== ASH2L immunoprecipitation from human HEK293T cells compared with control IgG ==

The endogenous ASH2L protein was immunoprecipitated from human HEK293T cell lysate with a specific antibody, and the captured proteins were compared with those bound by non-specific IgG. ASH2L, together with WDR5, RBBP5 and DPY30, forms the core that is shared by the SET1 (SETD1A/SETD1B) and MLL (KMT2) COMPASS-family complexes, which methylate histone H3 at lysine 4, a mark of active promoters.

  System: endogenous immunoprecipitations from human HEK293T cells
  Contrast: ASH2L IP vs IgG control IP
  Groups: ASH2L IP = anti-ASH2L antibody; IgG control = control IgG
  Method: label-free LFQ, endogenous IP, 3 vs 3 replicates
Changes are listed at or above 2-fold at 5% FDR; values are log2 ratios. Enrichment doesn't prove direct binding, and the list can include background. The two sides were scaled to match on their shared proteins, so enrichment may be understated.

Of 103 proteins tested, 44 were enriched.

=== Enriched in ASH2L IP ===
Gene	Protein id	Description	Log2 fold change
HNRNPK	P61978	Heterogeneous nuclear ribonucleoprotein K	+4.8
HSPA1A	P08107	Heat shock 70 kDa protein 1A	+2.5
SNRPD2	P62316	Small nuclear ribonucleoprotein Sm D2	+1.9
PDHA1	P08559	Pyruvate dehydrogenase E1 component subunit alpha, somatic form, mitochondrial	+1.8
SNRPB/SNRPN	P14678	Small nuclear ribonucleoprotein-associated proteins B and B'	+1.8
SNRPD1	P62314	Small nuclear ribonucleoprotein Sm D1	+1.7
HNRNPA1/HNRNPA1L2	P09651	Heterogeneous nuclear ribonucleoprotein A1	+1.4
H4C1	P62805	Histone H4	+1.3
FUS	P35637	RNA-binding protein FUS	+1.1
HSPA8	P11142	Heat shock cognate 71 kDa protein	+1.1

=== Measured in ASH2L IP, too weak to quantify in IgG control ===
Gene	Protein id	Protein	Replicates detected
RBBP5	Q15291	Retinoblastoma-binding protein 5	3/3
ASH2L	Q9UBL3	Set1/Ash2 histone methyltransferase complex subunit ASH2	3/3
WDR5	P61964	WD repeat-containing protein 5	3/3
DBT	P11182	Lipoamide acyltransferase component of branched-chain alpha-keto acid dehydrogenase complex, mitochondrial	3/3
HCFC1	A6NEM2	Host cell factor 1	3/3
SETD1A	O15047	Histone-lysine N-methyltransferase SETD1A	3/3
SNRPD3	P62318	Small nuclear ribonucleoprotein Sm D3	3/3
CXXC1	Q9P0U4	CXXC-type zinc finger protein 1	3/3
KMT2A	Q03164	Histone-lysine N-methyltransferase 2A	3/3
DLAT	P10515	Dihydrolipoyllysine-residue acetyltransferase component of pyruvate dehydrogenase complex, mitochondrial	3/3
DPY30	Q9C005	Protein dpy-30 homolog	3/3
EWSR1	Q01844	RNA-binding protein EWS	3/3
ACOT9	Q9Y305	Acyl-coenzyme A thioesterase 9, mitochondrial	3/3
PDHB	P11177	Pyruvate dehydrogenase E1 component subunit beta, mitochondrial	3/3
WDR82	Q6UXN9	WD repeat-containing protein 82	3/3
PIP4K2C	Q8TBX8	Phosphatidylinositol 5-phosphate 4-kinase type-2 gamma	3/3
OGT	O15294	UDP-N-acetylglucosamine--peptide N-acetylglucosaminyltransferase 110 kDa subunit	3/3
PCMTD2	Q9NV79	Protein-L-isoaspartate O-methyltransferase domain-containing protein 2	3/3
LSM14A	Q8ND56	Protein LSM14 homolog A	3/3
HNRNPA0	Q13151	Heterogeneous nuclear ribonucleoprotein A0	3/3
SRRM2	Q9UQ35	Serine/arginine repetitive matrix protein 2	3/3
CIRBP	Q14011	Cold-inducible RNA-binding protein	3/3
KMT2D	O14686	Histone-lysine N-methyltransferase 2D	3/3
PARP1	P09874	Poly [ADP-ribose] polymerase 1	3/3
KHSRP	Q92945	Far upstream element-binding protein 2	3/3
ELOC	Q15369	Elongin-C	3/3
RCC2	Q9P258	Protein RCC2	3/3
BCLAF1	Q9NYF8	Bcl-2-associated transcription factor 1	3/3
KDM6A	O15550	Lysine-specific demethylase 6A	3/3
ELOB	Q15370	Elongin-B	3/3
COIL	P38432	Coilin	3/3
LUC7L2/FMC1	Q9Y383	Putative RNA-binding protein Luc7-like 2	3/3
RBBP4/RBBP7	Q09028	Histone-binding protein RBBP4	3/3
DLD	P09622	Dihydrolipoyl dehydrogenase, mitochondrial	3/3

The ASH2L pull-down recovers the rest of the shared core (RBBP5, WDR5, DPY30), the SET1-specific subunits SETD1A and CXXC1, the MLL-complex methyltransferase KMT2A, and HCFC1. Small nuclear ribonucleoproteins, hnRNPs and HSP70 chaperones are also enriched; these abundant RNA-binding and chaperone proteins turn up often in immunoprecipitations and may not be specific partners.